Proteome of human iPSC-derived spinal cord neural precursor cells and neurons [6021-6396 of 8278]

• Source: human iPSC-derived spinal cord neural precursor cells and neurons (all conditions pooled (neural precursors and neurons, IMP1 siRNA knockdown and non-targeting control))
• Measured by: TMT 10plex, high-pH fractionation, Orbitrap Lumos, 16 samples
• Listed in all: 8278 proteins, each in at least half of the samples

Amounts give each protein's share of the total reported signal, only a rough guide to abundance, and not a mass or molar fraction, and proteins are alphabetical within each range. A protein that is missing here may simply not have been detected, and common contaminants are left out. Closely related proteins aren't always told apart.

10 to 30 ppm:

| Gene | Protein id |
| --- | --- |
| ABCD4 | O14678 |
| ABT1 | Q9ULW3 |
| ADAT1 | Q9BUB4 |
| ADCK1 | Q86TW2 |
| AKAP10 | O43572 |
| AKAP6 | Q13023 |
| AKAP7 | O43687 |
| AKR1C2 | P52895 |
| ALDH1L2 | Q3SY69 |
| ALG13 | Q9NP73 |
| ALG6 | Q9Y672 |
| ALG8 | Q9BVK2 |
| ALMS1 | Q8TCU4 |
| AMOTL1 | Q8IY63 |
| ANKRD12 | Q6UB98 |
| ANKRD46 | Q86W74 |
| ANKRD54 | Q6NXT1 |
| AP1S2 | P56377 |
| AP5B1 | Q2VPB7 |
| AP5S1 | Q9NUS5 |
| APH1A | Q96BI3 |
| ASAP3 | Q8TDY4 |
| ATP2B3 | Q16720 |
| B4GALT7 | Q9UBV7 |
| BAD | Q92934 |
| BAK1 | Q16611 |
| BARGIN | Q6ZT62 |
| BCL2L1 | Q07817 |
| BET1L | Q9NYM9 |
| BHLHE22 | Q8NFJ8 |
| BID | P55957 |
| BLVRB | P30043 |
| BORCS8 | Q96FH0 |
| BRINP1 | O60477 |
| BRWD1 | Q9NSI6 |
| BTN2A1 | Q7KYR7 |
| C1orf50 | Q9BV19 |
| C2CD4C | Q8TF44 |
| C2orf69 | Q8N8R5 |
| C3orf38 | Q5JPI3 |
| C6orf47 | O95873 |
| CASP6 | P55212 |
| CCDC102A | Q96A19 |
| CCDC177 | Q9NQR7 |
| CCDC71 | Q8IV32 |
| CD46 | P15529 |
| CDAN1 | Q8IWY9 |
| CDC123 | O75794 |
| CDC42EP1 | Q00587 |
| CDK14 | O94921 |
| CENPVL2 | P0DPI3 |
| CEP192 | Q8TEP8 |
| CERS6 | Q6ZMG9 |
| CFAP97 | Q9P2B7 |
| CHAF1B | Q13112 |
| CHCHD1 | Q96BP2 |
| CHPF2 | Q9P2E5 |
| CHSY1 | Q86X52 |
| CLCN4 | P51793 |
| CNKSR2 | Q8WXI2 |
| CNOT8 | Q9UFF9 |
| CNST | Q6PJW8 |
| CNTNAP4 | Q9C0A0 |
| COA1 | Q9GZY4 |
| COL26A1 | Q96A83 |
| COLGALT2 | Q8IYK4 |
| COMMD2 | Q86X83 |
| COQ6 | Q9Y2Z9 |
| CPQ | Q9Y646 |
| CRYBA1 | P05813 |
| CRYL1 | Q9Y2S2 |
| CSMD2 | Q7Z408 |
| CTBS | Q01459 |
| CTSH | P09668 |
| CTSL | P07711 |
| DCP2 | Q8IU60 |
| DDX55 | Q8NHQ9 |
| DECR2 | Q9NUI1 |
| DENND4A | Q7Z401 |
| DIAPH2 | O60879 |
| DIPK1B | Q5VUD6 |
| DKK3 | Q9UBP4 |
| DMAC2 | Q9NW81 |
| DPM3 | Q9P2X0 |
| DPY19L4 | Q7Z388 |
| EBF3 | Q9H4W6 |
| ECD | O95905 |
| ECSIT | Q9BQ95 |
| EFEMP1 | Q12805 |
| EIF1AD | Q8N9N8 |
| ELFN2 | Q5R3F8 |
| ENDOG | Q14249 |
| ENO3 | P13929 |
| ENPP4 | Q9Y6X5 |
| ERBB4 | Q15303 |
| ERCC6 | P0DP91 |
| F2R | P25116 |
| FAAH | O00519 |
| FAAP100 | Q0VG06 |
| FADD | Q13158 |
| FAM131B | Q86XD5 |
| FAM193B | Q96PV7 |
| FAM32A | Q9Y421 |
| FAM8A1 | Q9UBU6 |
| FANCD2 | Q9BXW9 |
| FBXO3 | Q9UK99 |
| FCSK | Q8N0W3 |
| FHL2 | Q14192 |
| FKRP | Q9H9S5 |
| FLVCR1 | Q9Y5Y0 |
| FSAF1 | Q8NDD1 |
| FTSJ1 | Q9UET6 |
| FZD2 | Q14332 |
| GAREM1 | Q9H706 |
| GAREM2 | Q75VX8 |
| GAS6 | Q14393 |
| GAS7 | O60861 |
| GATC | O43716 |
| GCLM | P48507 |
| GEMIN6 | Q8WXD5 |
| GFER | P55789 |
| GHDC | Q8N2G8 |
| GINS4 | Q9BRT9 |
| GLCE | O94923 |
| GLT8D1 | Q68CQ7 |
| GLUD2 | P49448 |
| GOLT1B | Q9Y3E0 |
| GPATCH4 | Q5T3I0 |
| GPN1 | Q9HCN4 |
| GPRC5B | Q9NZH0 |
| GRB10 | Q13322 |
| GREM2 | Q9H772 |
| GRID2 | O43424 |
| GRPEL2 | Q8TAA5 |
| GTF2A1 | P52655 |
| GUCY1A2 | P33402 |
| HACL1 | Q9UJ83 |
| HAUS8 | Q9BT25 |
| HECW1 | Q76N89 |
| HIC2 | Q96JB3 |
| HIF1AN | Q9NWT6 |
| HPCA | P84074 |
| HSCB | Q8IWL3 |
| HSPB8 | Q9UJY1 |
| IFT57 | Q9NWB7 |
| IFT70A | Q86WT1 |
| IGDCC4 | Q8TDY8 |
| IGFBP7 | Q16270 |
| ISCA1 | Q9BUE6 |
| ISG15 | P05161 |
| JAKMIP1 | Q96N16 |
| JMJD1C | Q15652 |
| JMY | Q8N9B5 |
| JUND | P17535 |
| KAT2A | Q92830 |
| KDM6B | O15054 |
| KIAA1143 | Q96AT1 |
| KIF13A | Q9H1H9 |
| KIF23 | Q02241 |
| KIF26B | Q2KJY2 |
| KIF27 | Q86VH2 |
| KLHL11 | Q9NVR0 |
| LAMA4 | Q16363 |
| LIFR | P42702 |
| LIPG | Q9Y5X9 |
| LMBRD1 | Q9NUN5 |
| LMO4 | P61968 |
| LONP2 | Q86WA8 |
| LRIG2 | O94898 |
| LYRM9 | A8MSI8 |
| MACROD2 | A1Z1Q3 |
| MAPK9 | P45984 |
| MARCHF6 | O60337 |
| MARS2 | Q96GW9 |
| MCRS1 | Q96EZ8 |
| MDGA2 | Q7Z553 |
| MED13L | Q71F56 |
| MED18 | Q9BUE0 |
| MEIS2 | O14770 |
| METTL2B | Q6P1Q9 |
| MIS12 | Q9H081 |
| MKLN1 | Q9UL63 |
| MKRN1 | Q9UHC7 |
| MMAA | Q8IVH4 |
| MNAT1 | P51948 |
| MPPED2 | Q15777 |
| MRPL14 | Q6P1L8 |
| MRPL33 | O75394 |
| MRPL55 | Q7Z7F7 |
| MRPS24 | Q96EL2 |
| MT3 | P25713 |
| MTERF4 | Q7Z6M4 |
| MTRF1 | O75570 |
| MTSS1 | O43312 |
| MVP | Q14764 |
| NAA38 | Q9BRA0 |
| NABP2 | Q9BQ15 |
| NCAPG2 | Q86XI2 |
| NCBP2AS2 | Q69YL0 |
| NCEH1 | Q6PIU2 |
| NEBL | O76041 |
| NEIL2 | Q969S2 |
| NEK1 | Q96PY6 |
| NFIB | O00712 |
| NFKB2 | Q00653 |
| NHSL1 | Q5SYE7 |
| NID1 | P14543 |
| NLE1 | Q9NVX2 |
| NLGN1 | Q8N2Q7 |
| NR2F1 | P10589 |
| NR2F6 | P10588 |
| NRN1 | Q9NPD7 |
| NRXN3 | Q9Y4C0 |
| NSMCE1 | Q8WV22 |
| NSUN5 | Q96P11 |
| NT5E | P21589 |
| NUF2 | Q9BZD4 |
| OXSM | Q9NWU1 |
| PALMD | Q9NP74 |
| PARP14 | Q460N5 |
| PARP9 | Q8IXQ6 |
| PBX3 | P40426 |
| PCDH19 | Q8TAB3 |
| PCNX3 | Q9H6A9 |
| PDCD2L | Q9BRP1 |
| PDE1A | P54750 |
| PDGFC | Q9NRA1 |
| PEX12 | O00623 |
| PEX6 | Q13608 |
| PGBD5 | Q8N414 |
| PHACTR1 | Q9C0D0 |
| PHC3 | Q8NDX5 |
| PHKA2 | P46019 |
| PLSCR3 | Q9NRY6 |
| PLTP | P55058 |
| PM20D2 | Q8IYS1 |
| POLR1F | Q3B726 |
| POLR2M | P0CAP2 |
| POLR3F | Q9H1D9 |
| POU2F2 | P09086 |
| PPP1R14C | Q8TAE6 |
| PRMT9 | Q6P2P2 |
| PTGIS | Q16647 |
| PTS | Q03393 |
| RAB11A | P62491 |
| RAB11FIP1 | Q6WKZ4 |
| RAB11FIP5 | Q9BXF6 |
| RAB28 | P51157 |
| RAB39A | Q14964 |
| RAB5IF | Q9BUV8 |
| RABAC1 | Q9UI14 |
| RABEPK | Q7Z6M1 |
| RABIF | P47224 |
| RAD1 | O60671 |
| RANBP10 | Q6VN20 |
| RCE1 | Q9Y256 |
| RELL1 | Q8IUW5 |
| REV1 | Q9UBZ9 |
| RHBDD3 | Q9Y3P4 |
| RHOBTB3 | O94955 |
| RIMS1 | Q86UR5 |
| RIMS2 | Q9UQ26 |
| RIMS3 | Q9UJD0 |
| RNASEH2C | Q8TDP1 |
| RNF11 | Q9Y3C5 |
| RNF130 | Q86XS8 |
| RNF146 | Q9NTX7 |
| RPL36AL | Q969Q0 |
| RPP40 | O75818 |
| RPS19BP1 | Q86WX3 |
| RPUSD2 | Q8IZ73 |
| RRAGD | Q9NQL2 |
| RRAS | P10301 |
| S100A13 | Q99584 |
| SAR1B | Q9Y6B6 |
| SEC14L1 | Q92503 |
| SEC61A2 | Q9H9S3 |
| SEZ6 | Q53EL9 |
| SHROOM3 | Q8TF72 |
| SIAH1 | Q8IUQ4 |
| SINHCAF | Q9NP50 |
| SLC12A4 | Q9UP95 |
| SLC17A8 | Q8NDX2 |
| SLC35B1 | P78383 |
| SLC9A7 | Q96T83 |
| SMIM15 | Q7Z3B0 |
| SMIM20 | Q8N5G0 |
| SMIM7 | Q9BQ49 |
| SOAT1 | P35610 |
| SOX2 | P48431 |
| SOX21 | Q9Y651 |
| SOX3 | P41225 |
| SOX9 | P48436 |
| SP1 | P08047 |
| SPRYD7 | Q5W111 |
| SSBP3 | Q9BWW4 |
| STK26 | Q9P289 |
| STK32C | Q86UX6 |
| STXBP4 | Q6ZWJ1 |
| SULT1C3 | Q6IMI6 |
| SYN2 | Q92777 |
| SYNGR1 | O43759 |
| TADA1 | Q96BN2 |
| TAF3 | Q5VWG9 |
| TATDN2 | Q93075 |
| TATDN3 | Q17R31 |
| TCP11L1 | Q9NUJ3 |
| TFB2M | Q9H5Q4 |
| THEM4 | Q5T1C6 |
| TIGD1 | Q96MW7 |
| TIMM22 | Q9Y584 |
| TIMM23 | O14925 |
| TIMM29 | Q9BSF4 |
| TLCD3A | Q8TBR7 |
| TLCD3B | Q71RH2 |
| TLE1 | Q04724 |
| TMEM132C | Q8N3T6 |
| TMEM14C | Q9P0S9 |
| TMEM179B | Q7Z7N9 |
| TMEM184C | Q9NVA4 |
| TMEM19 | Q96HH6 |
| TMEM200A | Q86VY9 |
| TMEM41A | Q96HV5 |
| TMEM9 | Q9P0T7 |
| TRAPPC1 | Q9Y5R8 |
| TRIAP1 | O43715 |
| TRIM41 | Q8WV44 |
| TSC22D2 | O75157 |
| TSHZ3 | Q63HK5 |
| TSR2 | Q969E8 |
| TSSC4 | Q9Y5U2 |
| TTC14 | Q96N46 |
| TTC8 | Q8TAM2 |
| TTYH2 | Q9BSA4 |
| TUBGCP6 | Q96RT7 |
| TWSG1 | Q9GZX9 |
| TXNDC15 | Q96J42 |
| TYW1 | Q9NV66 |
| UBE2A | P49459 |
| UBE2C | O00762 |
| UBE2E1 | P51965 |
| UCKL1 | Q9NWZ5 |
| UEVLD | Q8IX04 |
| UNC119 | Q13432 |
| UPRT | Q96BW1 |
| USF2 | Q15853 |
| USP33 | Q8TEY7 |
| USP38 | Q8NB14 |
| USP46 | P62068 |
| USP54 | Q70EL1 |
| UTP25 | Q68CQ4 |
| VPS37C | A5D8V6 |
| VRK3 | Q8IV63 |
| WDFY2 | Q96P53 |
| WDR74 | Q6RFH5 |
| WIPF3 | A6NGB9 |
| WNT7B | P56706 |
| WWC1 | Q8IX03 |
| YIF1A | O95070 |
| YIPF6 | Q96EC8 |
| YPEL5 | P62699 |
| ZBTB21 | Q9ULJ3 |
| ZBTB34 | Q8NCN2 |
| ZC3H8 | Q8N5P1 |
| ZC3HAV1L | Q96H79 |
| ZCRB1 | Q8TBF4 |
| ZFAND5 | O76080 |
| ZFP64 | Q9NTW7 |
| ZNF106 | Q9H2Y7 |
| ZNF358 | Q9NW07 |
| ZNF580 | Q9UK33 |
| ZNF592 | Q92610 |
| ZNF646 | O15015 |
| ZNF865 | P0CJ78 |
| ZNF91 | Q05481 |
| ZWILCH | Q9H900 |